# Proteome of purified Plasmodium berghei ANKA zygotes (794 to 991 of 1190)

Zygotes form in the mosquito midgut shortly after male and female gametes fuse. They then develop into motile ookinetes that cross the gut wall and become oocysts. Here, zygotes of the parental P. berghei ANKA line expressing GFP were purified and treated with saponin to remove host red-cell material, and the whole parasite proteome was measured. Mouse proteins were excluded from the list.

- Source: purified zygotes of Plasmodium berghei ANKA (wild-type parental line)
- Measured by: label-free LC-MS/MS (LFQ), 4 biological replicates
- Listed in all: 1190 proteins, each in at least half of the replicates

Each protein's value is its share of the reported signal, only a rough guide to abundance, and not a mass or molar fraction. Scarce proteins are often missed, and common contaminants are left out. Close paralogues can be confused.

PBANKA_1000041 (fam-b protein): 57 ppm; PBANKA_0810600 (exoribonuclease, putative): 57 ppm; PBANKA_1412100 (Maf-like protein, putative): 57 ppm; PBANKA_0610800 (eukaryotic initiation factor 2a, putative): 57 ppm; PBANKA_1414400 (exportin-T, putative): 57 ppm; PBANKA_1448200 (asparagine/aspartate rich protein, putative): 57 ppm; PBANKA_0208600 (conserved protein, unknown function): 56 ppm; PBANKA_0414900 (dynein intermediate light chain, putative): 56 ppm; PBANKA_0510200 (conserved Plasmodium protein, unknown function): 56 ppm; PBANKA_0415000 (Maf-like protein, putative): 56 ppm, seen in 3 of 4; PBANKA_0601600 (conserved protein, unknown function): 56 ppm; PBANKA_0509800 (cytochrome c oxidase copper chaperone, putative): 56 ppm; PBANKA_1459000 (ankyrin-repeat protein, putative): 55 ppm; PBANKA_1036200 (RNA-binding protein 8A, putative): 55 ppm; PBANKA_1238200 (DnaJ protein, putative): 55 ppm; PBANKA_1122800 (ribonuclease H2 subunit A, putative): 55 ppm; PBANKA_0801900 (methyltransferase, putative): 54 ppm; PBANKA_1018300 (dynein intermediate chain, putative): 54 ppm; BP1 (Berghepain-1): 54 ppm; PBANKA_1455300 (tetratricopeptide repeat protein, putative): 54 ppm.
PBANKA_1201900 (40S ribosomal protein S20e, putative): 53 ppm; PBANKA_1335800 (protein disulfide-isomerase, putative): 53 ppm; PBANKA_0203300 (DNA-directed RNA polymerase II subunit RPB9, putative): 53 ppm, seen in 3 of 4; PBANKA_0517800 (Sec1 family protein, putative): 53 ppm; PBANKA_0410400 (glycogen synthase kinase 3, putative): 53 ppm; PBANKA_1239100 (conserved Plasmodium protein, unknown function): 53 ppm; PBANKA_1220300 (prodrug activation and resistance esterase, putative): 52 ppm; PBANKA_0829700 (guanylate kinase, putative): 52 ppm; PBANKA_0506600 (serine/arginine-rich splicing factor 4, putative): 52 ppm; PBANKA_0210600 (ubiquitin carboxyl-terminal hydrolase, putative): 52 ppm; PBANKA_1009700 (ribonuclease H2 subunit B, putative): 52 ppm, seen in 3 of 4; PBANKA_1126700 (6-pyruvoyltetrahydropterin synthase, putative): 52 ppm; PBANKA_1315400 (calcineurin subunit B, putative): 51 ppm; PBANKA_0939900 (U6 snRNA-associated Sm-like protein LSm4, putative): 51 ppm; PBANKA_0832200 (PUB domain-containing protein, putative): 51 ppm; PBANKA_1221200 (60S ribosomal protein L34, putative): 51 ppm; PBANKA_0823900 (DNA-directed RNA polymerase II subunit RPB3, putative): 51 ppm; PBANKA_1109600 (conserved Plasmodium protein, unknown function): 51 ppm; PBANKA_0822900 (dynein intermediate chain, putative): 50 ppm; PBANKA_0720600 (trafficking protein particle complex subunit 3, putative): 50 ppm.
PBANKA_0611800 (N-acetyltransferase, GNAT family, putative): 50 ppm; PBANKA_1458800 (kinesin, putative): 50 ppm; PBANKA_1313800 (signal recognition particle subunit SRP54, putative): 49 ppm; PBANKA_1409800 (ATP synthase subunit gamma, mitochondrial, putative): 49 ppm; PBANKA_1211300 (autophagy-related protein 18, putative): 49 ppm; PBANKA_1135200 (GTP-binding protein, putative): 49 ppm; PBANKA_0926600 (protein GCN20, putative): 49 ppm; PBANKA_1326000 (GTP-binding protein, putative): 48 ppm; PBANKA_1421100 (transcription elongation factor s-II, putative): 48 ppm; PBANKA_1304500 (protein SOC3): 48 ppm; PBANKA_0819100 (cytochrome b5, putative): 48 ppm; PBANKA_1309700 (ATP-dependent RNA helicase DDX5, putative): 48 ppm; PBANKA_1363900 (conserved protein, unknown function): 48 ppm; PBANKA_0912700 (3-oxo-5-alpha-steroid 4-dehydrogenase, putative): 47 ppm, seen in 3 of 4; PBANKA_0619300 (conserved Plasmodium protein, unknown function): 47 ppm; PBANKA_0931600 (guanine nucleotide-exchange factor SEC12, putative): 47 ppm; PBANKA_0810800 (conserved Plasmodium protein, unknown function): 47 ppm; PBANKA_1436600 (inner membrane complex protein 1h): 47 ppm; PBANKA_0927800 (tRNA nucleotidyltransferase, putative): 47 ppm; PBANKA_0512700 (conserved Plasmodium protein, unknown function): 47 ppm.
AQP (Aquaglyceroporin): 47 ppm; PBANKA_0103300 (conserved Plasmodium protein, unknown function): 47 ppm; PBANKA_1131000 (V-type proton ATPase 21 kDa proteolipid subunit, putative): 46 ppm; PBANKA_0604200 (zinc finger protein, putative): 46 ppm; PBANKA_1350700 (tryptophan--tRNA ligase, putative): 46 ppm, seen in 3 of 4; PBANKA_1343900 (PUB domain-containing protein, putative): 46 ppm; PBANKA_1434900 (raf kinase inhibitor, putative): 46 ppm; PBANKA_1328400 (conserved Plasmodium protein, unknown function): 46 ppm; PBANKA_0519000 (S-antigen, putative): 46 ppm; PBANKA_0904500 (SUMO-activating enzyme subunit 1, putative): 46 ppm; PBANKA_1225800 (peptidyl-prolyl cis-trans isomerase, putative): 45 ppm; PBANKA_0717400 (coatomer subunit zeta, putative): 45 ppm; PBANKA_0807100 (stomatin-like protein): 45 ppm; PBANKA_1464200 (thymidylate kinase, putative): 45 ppm, seen in 3 of 4; PBANKA_0104700 (long chain polyunsaturated fatty acid elongation enzyme, putative): 45 ppm; PBANKA_1465000 (fam-c protein): 44 ppm; PBANKA_0836300 (cytoadherence linked asexual protein 9): 44 ppm, seen in 2 of 4; PBANKA_0830000 (RNA-binding protein, putative): 44 ppm; PBANKA_0517900 (conserved Plasmodium protein, unknown function): 44 ppm; PBANKA_1222500 (plasmepsin X, putative): 44 ppm.
PBANKA_1409000 (conserved protein, unknown function): 43 ppm; PBANKA_1301600 (conserved Plasmodium protein, unknown function): 42 ppm; PBANKA_1428800 (iron-sulfur subunit of succinate dehydrogenase, putative): 42 ppm; PBANKA_1457400 (N-alpha-acetyltransferase 15, NatA auxiliary subunit, putative): 42 ppm; PBANKA_1129800 (tetratricopeptide repeat protein, putative): 42 ppm; PBANKA_1207000 (nucleolar protein 5, putative): 41 ppm, seen in 3 of 4; PBANKA_1000600 (erythrocyte membrane antigen 1): 41 ppm, seen in 2 of 4; PBANKA_1336900 (conserved Plasmodium protein, unknown function): 41 ppm; PBANKA_1446500 (asparagine-rich protein, putative): 41 ppm; PBANKA_1244000 (cell cycle regulator protein, putative): 41 ppm; PBANKA_0101900 (RNA-binding protein, putative): 40 ppm; PBANKA_0929100 (acyl-CoA-binding protein, putative): 40 ppm; PBANKA_0109800 (conserved Plasmodium protein, unknown function): 40 ppm; PBANKA_0912500 (conserved Plasmodium protein, unknown function): 40 ppm; PBANKA_0708100 (dynein light chain 1): 40 ppm; PBANKA_0501100 (early transcribed membrane protein): 40 ppm; PBANKA_0808900 (ATP-dependent protease ATPase subunit ClpY, putative): 39 ppm; PBANKA_1034100 (FANCJ-like helicase, putative): 39 ppm; PBANKA_0832700 (adenylate kinase-like protein 2, putative): 39 ppm; PBANKA_1326200 (conserved Plasmodium protein, unknown function): 39 ppm.
PBANKA_0522400 (steroid dehydrogenase, putative): 39 ppm; PBANKA_1415100 (choline-phosphate cytidylyltransferase): 39 ppm; PBANKA_1308200 (1-acyl-sn-glycerol-3-phosphate acyltransferase, putative): 39 ppm; PBANKA_1101600 (chromosome assembly factor 1, putative): 38 ppm; PBANKA_0940000 (conserved Plasmodium protein, unknown function): 38 ppm; PBANKA_1451600 (SUMO-activating enzyme subunit 2, putative): 38 ppm; PBANKA_1437400 (diphthine--ammonia ligase, putative): 38 ppm; PBANKA_1429700 (conserved Plasmodium protein, unknown function): 38 ppm; PBANKA_1355900 (phosphoenolpyruvate carboxykinase, putative): 38 ppm; PBANKA_1302600 (DNA primase small subunit, putative): 38 ppm; PBANKA_1011400 (DNA topoisomerase 2, putative): 37 ppm; PBANKA_0943400 (CPW-WPC family protein): 37 ppm; PBANKA_0416800 (ubiquitin specific protease, putative): 37 ppm; PBANKA_0506100 (PHAX domain-containing protein, putative): 37 ppm; PBANKA_0815900 (BSD-domain protein, putative): 36 ppm, seen in 3 of 4; PBANKA_1202100 (MKT1 domain-containing protein, putative): 36 ppm; PBANKA_1218400 (protein transport protein SEC22, putative): 36 ppm, seen in 3 of 4; PBANKA_0924100 (conserved Plasmodium protein, unknown function): 36 ppm; PBANKA_0942300 (radial spoke head protein, putative): 36 ppm, seen in 3 of 4; PBANKA_1337300 (conserved Plasmodium protein, unknown function): 36 ppm.
PBANKA_1030000 (deoxyhypusine synthase): 36 ppm; PBANKA_0501400 (rhoptry neck protein 12, putative): 35 ppm, seen in 3 of 4; PBANKA_0927700 (conserved Plasmodium protein, unknown function): 35 ppm; PBANKA_1142500 (signal recognition particle receptor subunit alpha, putative): 35 ppm; PBANKA_0417800 (conserved Plasmodium protein, unknown function): 35 ppm; PBANKA_1030500 (mini-chromosome maintenance complex-binding protein, putative): 35 ppm; PBANKA_1414100 (CDP-diacylglycerol--inositol 3-phosphatidyltransferase, putative): 35 ppm; PBANKA_0416400 (conserved Plasmodium protein, unknown function): 34 ppm; RTCB (RNA-splicing ligase RtcB homolog): 34 ppm; PBANKA_0924300 (endoplasmic reticulum oxidoreductin, putative): 34 ppm; PBANKA_0815700 (major facilitator superfamily-related transporter, putative): 34 ppm; PBANKA_1459900 (signal recognition particle receptor subunit beta, putative): 34 ppm; PBANKA_1463300 (conserved Plasmodium protein, unknown function): 34 ppm; PBANKA_0831800 (elongation factor Tu, putative): 34 ppm; PBANKA_0305800 (conserved Plasmodium protein, unknown function): 34 ppm; PBANKA_0801400 (conserved Plasmodium protein, unknown function): 33 ppm; PBANKA_1356300 (CDT1-like protein, putative): 33 ppm; PBANKA_1302500 (conserved protein, unknown function): 33 ppm; PBANKA_1236300 (ATP-dependent RNA helicase DDX1, putative): 33 ppm; PBANKA_0719600 (memo-like protein): 33 ppm.
PBANKA_1458300 (kinesin-13, putative): 33 ppm; PBANKA_0818500 (conserved Plasmodium protein, unknown function): 32 ppm; PBANKA_0942700 (chromatin remodeling protein, putative): 32 ppm; PBANKA_0828300 (dynein light chain, putative): 32 ppm, seen in 3 of 4; PBANKA_1231600 (AP2 domain transcription factor AP2-O2): 32 ppm; PBANKA_1360200 (conserved Plasmodium protein, unknown function): 32 ppm, seen in 3 of 4; PBANKA_0826500 (histone deacetylase 1, putative): 32 ppm, seen in 3 of 4; PBANKA_0613500 (conserved Plasmodium protein, unknown function): 32 ppm; PBANKA_0816200 (ribonuclease H2 subunit C, putative): 32 ppm; PBANKA_0307100 (conserved Plasmodium protein, unknown function): 31 ppm; PBANKA_0804900 (E3 ubiquitin-protein ligase, putative): 31 ppm; PBANKA_0802100 (phosphoinositide-binding protein, putative): 31 ppm, seen in 3 of 4; PBANKA_0712100 (DNA helicase, putative): 31 ppm; PBANKA_1426000 (histone-arginine methyltransferase CARM1, putative): 31 ppm; PBANKA_1406800 (40S ribosomal protein S27, putative): 31 ppm; PBANKA_0808500 (conserved Plasmodium protein, unknown function): 31 ppm; PBANKA_1219800 (Cg2 protein, putative): 31 ppm, seen in 3 of 4; PBANKA_0806100 (endonuclease/exonuclease/phosphatase family protein, putative): 31 ppm; PBANKA_0507400 (orotidine 5-phosphate decarboxylase, putative): 31 ppm; PBANKA_1315700 (rhoptry neck protein 2): 30 ppm.
PBANKA_1458000 (zinc finger protein, putative): 30 ppm; PBANKA_0809400 (plasma membrane protein 1): 30 ppm; APN1 (Apurinic-apyrimidinic endonuclease 1): 30 ppm; PBANKA_0706400 (conserved Plasmodium protein, unknown function): 30 ppm; PBANKA_1353500 (exosome complex component RRP42, putative): 30 ppm; PBANKA_0519300 (conserved Plasmodium protein, unknown function): 30 ppm, seen in 3 of 4; PBANKA_1031800 (conserved Plasmodium protein, unknown function): 30 ppm; PBANKA_0611900 (histidine triad protein, putative): 30 ppm; PBANKA_0617500 (exosome complex component CSL4, putative): 29 ppm; PBANKA_1432400 (perforin-like protein 2): 29 ppm, seen in 3 of 4; PBANKA_0809500 (apicoplast integral membrane protein, putative): 29 ppm, seen in 2 of 4; PBANKA_0408500 (parasite-infected erythrocyte surface protein): 29 ppm; PBANKA_0415800 (WD repeat-containing protein 66, putative): 29 ppm, seen in 3 of 4; PBANKA_0913400 (protein phosphatase PPM8): 29 ppm; PBANKA_0919600 (CCR4-NOT transcription complex subunit 2, putative): 28 ppm; PBANKA_1357700 (aspartate carbamoyltransferase, putative): 28 ppm; PBANKA_0520000 (pyruvate kinase 2, putative): 28 ppm; PBANKA_0112000 (syntaxin-binding protein, putative): 28 ppm; PBANKA_0100700 (Plasmodium exported protein, unknown function): 28 ppm; PBANKA_1013000 (inner membrane complex suture component, putative): 28 ppm.
PBANKA_1358300 (conserved Plasmodium protein, unknown function): 28 ppm, seen in 3 of 4; PBANKA_0517500 (bromodomain protein 1, putative): 28 ppm; PBANKA_1425400 (conserved protein, unknown function): 28 ppm; PBANKA_0621400 (RNA-binding protein, putative): 27 ppm; PBANKA_0102300 (cation/H+ antiporter): 27 ppm; PBANKA_1027900 (small nuclear ribonucleoprotein-associated protein B, putative): 27 ppm; PBANKA_1361600 (E1-E2 ATPase, putative): 27 ppm; PBANKA_1406600 (CCAAT-binding transcription factor, putative): 27 ppm; PBANKA_1115000 (conserved Plasmodium protein, unknown function): 27 ppm; PBANKA_0819800 (gamma-glutamylcysteine synthetase): 27 ppm; PBANKA_0100500 (PIR protein): 27 ppm; PBANKA_0700700 (Plasmodium exported protein, unknown function): 27 ppm; PBANKA_1355700 (myosin A): 26 ppm; PBANKA_1434800 (aminophospholipid-transporting P-ATPase, putative): 26 ppm, seen in 3 of 4; PBANKA_0302200 (dynein light chain, putative): 26 ppm, seen in 3 of 4; PBANKA_0104900 (RNA-binding protein, putative): 26 ppm; PBANKA_0932000 (rhoptry neck protein 4): 26 ppm; PBANKA_1205900 (AP2 domain transcription factor AP2-I, putative): 26 ppm.